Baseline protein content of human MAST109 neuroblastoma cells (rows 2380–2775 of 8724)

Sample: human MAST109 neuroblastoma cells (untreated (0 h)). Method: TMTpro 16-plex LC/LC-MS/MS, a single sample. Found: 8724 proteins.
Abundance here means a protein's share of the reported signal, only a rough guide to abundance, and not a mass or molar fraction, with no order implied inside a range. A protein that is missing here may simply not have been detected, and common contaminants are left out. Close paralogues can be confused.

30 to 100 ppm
gene name,protein name
AACS,Acetoacetyl-CoA synthetase
AARS2,"Alanine--tRNA ligase, mitochondrial"
ABCF2,ATP-binding cassette sub-family F member 2
ABCF3,ATP-binding cassette sub-family F member 3
ACACB,Acetyl-CoA carboxylase 2
ACAD9,"Complex I assembly factor ACAD9, mitochondrial"
ACOX1,Peroxisomal acyl-coenzyme A oxidase 1
ACTR3B,Actin-related protein 3B
AGAP3,"Arf-GAP with GTPase, ANK repeat and PH domain-containing protein 3"
AGK,"Acylglycerol kinase, mitochondrial"
AHCYL2,Adenosylhomocysteinase 3
ALDH9A1,4-trimethylaminobutyraldehyde dehydrogenase
ANKFY1,Rabankyrin-5
AP1S2,AP-1 complex subunit sigma-2
AP3S1,AP-3 complex subunit sigma-1
ARFGAP1,ADP-ribosylation factor GTPase-activating protein 1
ARHGAP17,Rho GTPase-activating protein 17
ARHGEF1,Rho guanine nucleotide exchange factor 1
ARHGEF40,Rho guanine nucleotide exchange factor 40
ARID1B,AT-rich interactive domain-containing protein 1B
ARID4B,AT-rich interactive domain-containing protein 4B
ASCC3,Activating signal cointegrator 1 complex subunit 3
ATL2,Atlastin-2
ATP11C,Phospholipid-transporting ATPase IG
ATP13A1,Endoplasmic reticulum transmembrane helix translocase
ATP2B1,Plasma membrane calcium-transporting ATPase 1
ATP6AP1,V-type proton ATPase subunit S1
ATP6V1G1,V-type proton ATPase subunit G 1
AVL9,Late secretory pathway protein AVL9 homolog
B4DSU9,"cDNA FLJ58421, highly similar to Cleavage and polyadenylation specificity factor 6"
B4DXB9,Seryl-tRNA synthetase
B4DZE5,DNA-directed RNA polymerase
B4E1U3,"cDNA FLJ52216, highly similar to Actin-like protein 3"
B7Z6H4,DNA-directed RNA polymerase subunit
B7Z6Q6,Kinesin-like protein
BAZ2A,Bromodomain adjacent to zinc finger domain protein 2A
BBX,HMG box transcription factor BBX
BCAS2,Pre-mRNA-splicing factor SPF27
BCKDHA,"2-oxoisovalerate dehydrogenase subunit alpha, mitochondrial"
BID,BH3-interacting domain death agonist
BMPR2,Bone morphogenetic protein receptor type-2
BRAF,Serine/threonine-protein kinase B-raf
BRIP1,Fanconi anemia group J protein
BTAF1,TATA-binding protein-associated factor 172
C11orf98,Uncharacterized protein C11orf98
CACNA2D2,Voltage-dependent calcium channel subunit alpha-2/delta-2
CAPN1,Calpain-1 catalytic subunit
CASC3,Protein CASC3
CCDC137,Coiled-coil domain-containing protein 137
CCDC168,Leucine-rich repeat transmembrane protein CCDC168
CCDC9,Coiled-coil domain-containing protein 9
CDC40,Pre-mRNA-processing factor 17
CDCA8,Borealin
CDK5RAP1,Mitochondrial tRNA methylthiotransferase CDK5RAP1
CDK6,Cyclin-dependent kinase 6
CDKN2AIP,CDKN2A-interacting protein
CENPB,Major centromere autoantigen B
CEP44,Centrosomal protein of 44 kDa
CHCHD6,MICOS complex subunit MIC25
CHD8,Chromodomain-helicase-DNA-binding protein 8
CHMP6,Charged multivesicular body protein 6
CHN1,N-chimaerin
CHORDC1,Cysteine and histidine-rich domain-containing protein 1
CHP1,Calcineurin B homologous protein 1
CIAO2B,Cytosolic iron-sulfur assembly component 2B
CIP2A,Protein CIP2A
CIT,Citron Rho-interacting kinase
CKAP2,Cytoskeleton-associated protein 2
CLP1,Polyribonucleotide 5'-hydroxyl-kinase Clp1
CNOT9,CCR4-NOT transcription complex subunit 9
COL2A1,Collagen alpha-1(II) chain
COPS3,COP9 signalosome complex subunit 3
COPS5,COP9 signalosome complex subunit 5
COQ9,"Ubiquinone biosynthesis protein COQ9, mitochondrial"
CORO7,Coronin-7
COX7A2L,"Cytochrome c oxidase subunit 7A2-like, mitochondrial"
CPE,Carboxypeptidase E
CPSF3,Cleavage and polyadenylation specificity factor subunit 3
CPT1A,"Carnitine O-palmitoyltransferase 1, liver isoform"
CPT2,"Carnitine O-palmitoyltransferase 2, mitochondrial"
CROCC,Rootletin
CRYZL1,Quinone oxidoreductase-like protein 1
CSNK2A2,Casein kinase II subunit alpha'
CSTB,Cystatin-B
CTAGE6,cTAGE family member 6
CTDP1,RNA polymerase II subunit A C-terminal domain phosphatase
CTR9,RNA polymerase-associated protein CTR9 homolog
CTTNBP2NL,CTTNBP2 N-terminal-like protein
CYB5R1,NADH-cytochrome b5 reductase 1
CYRIB,CYFIP-related Rac1 interactor B
DAG1,Dystroglycan 1
DAP3,Small ribosomal subunit protein mS29
DBR1,Lariat debranching enzyme
DBT,"Lipoamide acyltransferase component of branched-chain alpha-keto acid dehydrogenase complex, mitochondrial"
DCHS1,Protocadherin-16
DDHD2,Triacylglycerol hydrolase DDHD2
DDX10,Probable ATP-dependent RNA helicase DDX10
DECR1,"2,4-dienoyl-CoA reductase [(3E)-enoyl-CoA-producing], mitochondrial"
DERA,Deoxyribose-phosphate aldolase
DHCR7,7-dehydrocholesterol reductase
DHX36,ATP-dependent DNA/RNA helicase DHX36
DIMT1,Dimethyladenosine transferase
DKFZp686H16220,Uncharacterized protein DKFZp686H16220
DMAC2L,"ATP synthase subunit s, mitochondrial"
DNAJA3,"DnaJ homolog subfamily A member 3, mitochondrial"
DNAJB5,DnaJ homolog subfamily B member 5
DNAJC17,DnaJ homolog subfamily C member 17
DNAJC2,DnaJ homolog subfamily C member 2
DNAJC3,DnaJ homolog subfamily C member 3
DNMT3A,DNA (cytosine-5)-methyltransferase 3A
DNTTIP2,Deoxynucleotidyltransferase terminal-interacting protein 2
DOCK11,Dedicator of cytokinesis protein 11
DVL2,Segment polarity protein dishevelled homolog DVL-2
EBF3,Transcription factor COE3
ECD,Protein ecdysoneless homolog
EEA1,Early endosome antigen 1
EHBP1,EH domain-binding protein 1
EIF2B5,Translation initiation factor eIF2B subunit epsilon
EIF4ENIF1,Eukaryotic translation initiation factor 4E transporter
ELP1,Elongator complex protein 1
ELP3,Elongator complex protein 3
ENO3,Beta-enolase
ENSA,Alpha-endosulfine
EXOC3,Exocyst complex component 3
EXOC8,Exocyst complex component 8
EXOSC1,Exosome complex component CSL4
FAM21B_47894589_1238aa,
FAM91A1,Protein FAM91A1
FARSA,Phenylalanine--tRNA ligase alpha subunit
FEZ1,Fasciculation and elongation protein zeta-1
FRG1,Protein FRG1
FRMD4A,FERM domain-containing protein 4A
FSD1,Fibronectin type III and SPRY domain-containing protein 1
FUNDC2,FUN14 domain-containing protein 2
FXN,"Frataxin, mitochondrial"
FYN,Tyrosine-protein kinase Fyn
GAP43,Neuromodulin
GARIN5B,Golgi-associated RAB2 interactor protein 5B
GCC2,GRIP and coiled-coil domain-containing protein 2
GCLC,Glutamate--cysteine ligase catalytic subunit
GEMIN5,Gem-associated protein 5
GIT1,ARF GTPase-activating protein GIT1
GLRX,Glutaredoxin-1
GMPR2,GMP reductase 2
GNG5,Guanine nucleotide-binding protein G(I)/G(S)/G(O) subunit gamma-5
GNL3L,Guanine nucleotide-binding protein-like 3-like protein
GNPAT,Dihydroxyacetone phosphate acyltransferase
GOLGA4,Golgin subfamily A member 4
GPX4,Phospholipid hydroperoxide glutathione peroxidase GPX4
GRK3,G protein-coupled receptor kinase 3
GRSF1,G-rich sequence factor 1
GSE1,Genetic suppressor element 1
GTF2E2,Transcription initiation factor IIE subunit beta
GTF3C3,General transcription factor 3C polypeptide 3
GTF3C4,General transcription factor 3C polypeptide 4
GYG1,Glycogenin-1
H6QX63,Hepatocellular carcinoma related protein 2
HACD3,Very-long-chain (3R)-3-hydroxyacyl-CoA dehydratase 3
HAGH,"Hydroxyacylglutathione hydrolase, mitochondrial"
HELZ,Probable helicase with zinc finger domain
HEXB,Beta-hexosaminidase subunit beta
HIKESHI,Protein Hikeshi
HMOX2,Heme oxygenase 2
HOOK3,Protein Hook homolog 3
HPCAL1,Hippocalcin-like protein 1
HS1BP3,HCLS1-binding protein 3
HSD17B8,(3R)-3-hydroxyacyl-CoA dehydrogenase
I1SRC5,UBE2L3/KRAS fusion protein
ILVBL,2-hydroxyacyl-CoA lyase 2
INTS11,Integrator complex subunit 11
INTS7,Integrator complex subunit 7
ITGA6,Integrin alpha-6
ITPA,Inosine triphosphate pyrophosphatase
JAKMIP1,Janus kinase and microtubule-interacting protein 1
KDM3B,Lysine-specific demethylase 3B
KIAA1033,KIAA1033 protein
KIF13B,Kinesin-like protein KIF13B
KIF1B,Kinesin-like protein KIF1B
KIF23,Kinesin-like protein KIF23
KIF2C,Kinesin-like protein KIF2C
KIF4A,Chromosome-associated kinesin KIF4A
KLC4,Kinesin light chain 4
LAMB1,Laminin subunit beta-1
LARP1B,La-related protein 1B
LARP4B,La-related protein 4B
LGALS1,Galectin-1
LIG4,DNA ligase 4
LIMS1,LIM and senescent cell antigen-like-containing domain protein 1
LOC127814297,RNA-binding protein 27
LPCAT1,Lysophosphatidylcholine acyltransferase 1
LRP1,Prolow-density lipoprotein receptor-related protein 1
LTN1,E3 ubiquitin-protein ligase listerin
LYPLA1,Acyl-protein thioesterase 1
MAGT1,Dolichyl-diphosphooligosaccharide--protein glycosyltransferase subunit MAGT1
MAIP1,"m-AAA protease-interacting protein 1, mitochondrial"
MAP3K3,Mitogen-activated protein kinase kinase kinase 3
MAPK4,Mitogen-activated protein kinase 4
MARK1,Serine/threonine-protein kinase MARK1
MBD2,Methyl-CpG-binding domain protein 2
MCAT,"Malonyl-CoA-acyl carrier protein transacylase, mitochondrial"
MCMBP,Mini-chromosome maintenance complex-binding protein
MCRIP1,Mapk-regulated corepressor-interacting protein 1
MED18,Mediator of RNA polymerase II transcription subunit 18
MESD,LRP chaperone MESD
MGA,MAX gene-associated protein
MIA2,Melanoma inhibitory activity protein 2
MRM3,"rRNA methyltransferase 3, mitochondrial"
MRPL11,Large ribosomal subunit protein uL11m
MRPL15,Large ribosomal subunit protein uL15m
MRPL38,Large ribosomal subunit protein mL38
MRPL39,Large ribosomal subunit protein mL39
MRPL51,Large ribosomal subunit protein mL51
MRPS15,Small ribosomal subunit protein uS15m
MRPS26,Small ribosomal subunit protein mS26
MRPS30,Large ribosomal subunit protein mL65
MRPS6,Small ribosomal subunit protein bS6m
MTG1,Mitochondrial ribosome-associated GTPase 1
MTMR9,Myotubularin-related protein 9
MTR,Methionine synthase
MVD,Diphosphomevalonate decarboxylase
MYDGF,Myeloid-derived growth factor
NAE1,NEDD8-activating enzyme E1 regulatory subunit
NBN,Nibrin
NCAPD3,Condensin-2 complex subunit D3
NCOA7,Nuclear receptor coactivator 7
NDE1,Nuclear distribution protein nudE homolog 1
NDUFA9,"NADH dehydrogenase [ubiquinone] 1 alpha subcomplex subunit 9, mitochondrial"
NDUFAF7,"Protein arginine methyltransferase NDUFAF7, mitochondrial"
NEMF,Ribosome quality control complex subunit NEMF
NF1,Neurofibromin
NIPBL,Nipped-B-like protein
NIT1,Deaminated glutathione amidase
NOM1,Nucleolar MIF4G domain-containing protein 1
NOP58,Nucleolar protein 58
NRIP1,Nuclear receptor-interacting protein 1
NSMCE3,Non-structural maintenance of chromosomes element 3 homolog
NSUN5,28S rRNA (cytosine-C(5))-methyltransferase
NUDCD3,NudC domain-containing protein 3
NUDT10,Diphosphoinositol polyphosphate phosphohydrolase 3-alpha
NUDT11,Diphosphoinositol polyphosphate phosphohydrolase 3-beta
NUDT9,"ADP-ribose pyrophosphatase, mitochondrial"
NUF2,Kinetochore protein Nuf2
NUFIP2,FMR1-interacting protein NUFIP2
NUMBL,Numb-like protein
NUP107,Nuclear pore complex protein Nup107
NUP205,Nuclear pore complex protein Nup205
NUP43,Nucleoporin Nup43
NUP50,Nuclear pore complex protein Nup50
PARN,Poly(A)-specific ribonuclease PARN
PCDHB9,Protocadherin beta-9
PCM1,Pericentriolar material 1 protein
PFKL,"ATP-dependent 6-phosphofructokinase, liver type"
PFN2,Profilin-2
PGP,Glycerol-3-phosphate phosphatase
PHAX,Phosphorylated adapter RNA export protein
PHPT1,14 kDa phosphohistidine phosphatase
PI4K2A,Phosphatidylinositol 4-kinase type 2-alpha
PICALM,Phosphatidylinositol-binding clathrin assembly protein
PIMREG,Protein PIMREG
PIN1,Peptidyl-prolyl cis-trans isomerase NIMA-interacting 1
PITHD1,PITH domain-containing protein 1
PLCB4,"1-phosphatidylinositol 4,5-bisphosphate phosphodiesterase beta-4"
PLEKHA1,Pleckstrin homology domain-containing family A member 1
PLEKHO1,Pleckstrin homology domain-containing family O member 1
PMM2,Phosphomannomutase 2
POLN,DNA polymerase nu
POLRMT,"DNA-directed RNA polymerase, mitochondrial"
POU2F1,"POU domain, class 2, transcription factor 1"
POU2F3,"POU domain, class 2, transcription factor 3"
PPAN,Suppressor of SWI4 1 homolog
PPIL4,Peptidyl-prolyl cis-trans isomerase-like 4
PPME1,Protein phosphatase methylesterase 1
PPP4R1,Serine/threonine-protein phosphatase 4 regulatory subunit 1
PPP4R3B,Serine/threonine-protein phosphatase 4 regulatory subunit 3B
PPP6C,Serine/threonine-protein phosphatase 6 catalytic subunit
PPP6R3,Serine/threonine-protein phosphatase 6 regulatory subunit 3
PPWD1,Peptidylprolyl isomerase domain and WD repeat-containing protein 1
PREP,Prolyl endopeptidase
PRKACA,cAMP-dependent protein kinase catalytic subunit alpha
PRRC1,Protein PRRC1
PSD3,PH and SEC7 domain-containing protein 3
PSME3,Proteasome activator complex subunit 3
PSMG2,Proteasome assembly chaperone 2
PTEN,"Phosphatidylinositol 3,4,5-trisphosphate 3-phosphatase and dual-specificity protein phosphatase PTEN"
PTPA,Serine/threonine-protein phosphatase 2A activator
PYCR1,"Pyrroline-5-carboxylate reductase 1, mitochondrial"
Q59EC6,RING-type E3 ubiquitin transferase
Q5IBP5,AKAP9-BRAF fusion protein
Q6ZNF7,"cDNA FLJ16146 fis, clone BRAMY2040159, highly similar to Homo sapiens MRIP-1 mRNA"
Q6ZP32,"cDNA FLJ26613 fis, clone MPB05565, highly similar to Serine/threonine protein phosphatase 2A, 55 kDa regulatory subunit B, alpha isoform"
QDPR,Dihydropteridine reductase
QSER1,Glutamine and serine-rich protein 1
RAB21,Ras-related protein Rab-21
RAB33A,Ras-related protein Rab-33A
RAB3GAP2,Rab3 GTPase-activating protein non-catalytic subunit
RABGAP1,Rab GTPase-activating protein 1
RAD54L2,Helicase ARIP4
RANBP3,Ran-binding protein 3
RBM27,RNA-binding protein 27
RBM42,RNA-binding protein 42
RCOR1,REST corepressor 1
RDH11,Retinol dehydrogenase 11
RFC5,Replication factor C subunit 5
RIOX1,Ribosomal oxygenase 1
RNF20,E3 ubiquitin-protein ligase BRE1A
RPS27L,Ribosomal protein eS27-like
RPTOR,Regulatory-associated protein of mTOR
RSU1,Ras suppressor protein 1
S100A11,Protein S100-A11
SARS2,"Serine--tRNA ligase, mitochondrial"
SCAF8,SR-related and CTD-associated factor 8
SCAMP2,Secretory carrier-associated membrane protein 2
SCD,Stearoyl-CoA desaturase
SDAD1,Protein SDA1 homolog
SEC13,Protein SEC13 homolog
SEPHS1,"Selenide, water dikinase 1"
SERPINH1,Serpin H1
SFSWAP,"Splicing factor, suppressor of white-apricot homolog"
SHD,SH2 domain-containing adapter protein D
SIN3A,Paired amphipathic helix protein Sin3a
SLC25A10,Mitochondrial dicarboxylate carrier
SLC25A11,Mitochondrial 2-oxoglutarate/malate carrier protein
SLC25A19,Mitochondrial thiamine pyrophosphate carrier
SLC25A20,Mitochondrial carnitine/acylcarnitine carrier protein
SLC27A4,Long-chain fatty acid transport protein 4
SLC35A4,SLC35A4 upstream open reading frame protein
SMAP,Small acidic protein
SMC5,Structural maintenance of chromosomes protein 5
SMC6,Structural maintenance of chromosomes protein 6
SMPD4,Sphingomyelin phosphodiesterase 4
SNAP25,Synaptosomal-associated protein 25
SNAP29,Synaptosomal-associated protein 29
SNRPE,Small nuclear ribonucleoprotein E
SNX12,Sorting nexin-12
SNX17,Sorting nexin-17
SSNA1,Microtubule nucleation factor SSNA1
STAT1,Signal transducer and activator of transcription 1-alpha/beta
STK24,Serine/threonine-protein kinase 24
STMN3,Stathmin-3
STRIP1,Striatin-interacting protein 1
STT3B,Dolichyl-diphosphooligosaccharide--protein glycosyltransferase subunit STT3B
TAF6,Transcription initiation factor TFIID subunit 6
TBC1D23,TBC1 domain family member 23
TBX2,T-box transcription factor TBX2
TCEAL6,Transcription elongation factor A protein-like 6
THEM6,Protein THEM6
THOC1,THO complex subunit 1
TIAL1,Nucleolysin TIAR
TIPIN,TIMELESS-interacting protein
TLK1,Serine/threonine-protein kinase tousled-like 1
TM9SF4,Transmembrane 9 superfamily member 4
TMEM108,Transmembrane protein 108
TMEM109,Voltage-gated monoatomic cation channel TMEM109
TMEM214,Transmembrane protein 214
TMF1,TATA element modulatory factor
TOR1AIP1,Torsin-1A-interacting protein 1
TRIM27,Zinc finger protein RFP
TRMT1,tRNA (guanine(26)-N(2))-dimethyltransferase
TUBG1,Tubulin gamma-1 chain
TUBG2,Tubulin gamma-2 chain
TUBGCP2,Gamma-tubulin complex component 2
TUBGCP3,Gamma-tubulin complex component 3
UBE2R2,Ubiquitin-conjugating enzyme E2 R2
UBE3A,Ubiquitin-protein ligase E3A
UBLCP1,Ubiquitin-like domain-containing CTD phosphatase 1
UBR5,E3 ubiquitin-protein ligase UBR5
UBR7,Putative E3 ubiquitin-protein ligase UBR7
uc002qjv.3,"Homo sapiens protein phosphatase 6, regulatory subunit 1 (PPP6R1), mRNA."
USP15,Ubiquitin carboxyl-terminal hydrolase 15
USP27X,Ubiquitin carboxyl-terminal hydrolase 27
USP4,Ubiquitin carboxyl-terminal hydrolase 4
UTP14A,U3 small nucleolar RNA-associated protein 14 homolog A
VAMP7,Vesicle-associated membrane protein 7
VASP,Vasodilator-stimulated phosphoprotein
VPS18,Vacuolar protein sorting-associated protein 18 homolog
VPS36,Vacuolar protein-sorting-associated protein 36
VPS45,Vacuolar protein sorting-associated protein 45
VTA1,Vacuolar protein sorting-associated protein VTA1 homolog
WAPL,Wings apart-like protein homolog
WASF1,Actin-binding protein WASF1
WASF2,Actin-binding protein WASF2
WASHC2A,WASH complex subunit 2A
WASHC2C,WASH complex subunit 2C
WDCP,WD repeat and coiled-coil-containing protein
WDHD1,WD repeat and HMG-box DNA-binding protein 1
WDR33,pre-mRNA 3' end processing protein WDR33
WDR44,WD repeat-containing protein 44
WDR75,WD repeat-containing protein 75
WDR89,WD repeat-containing protein 89
WNK2,Serine/threonine-protein kinase WNK2
YME1L1,ATP-dependent zinc metalloprotease YME1L1
YTHDC1,YTH domain-containing protein 1
YTHDC1_69215569_760aa,
ZMAT2,Zinc finger matrin-type protein 2
ZMYM3,Zinc finger MYM-type protein 3
ZNF219,Zinc finger protein 219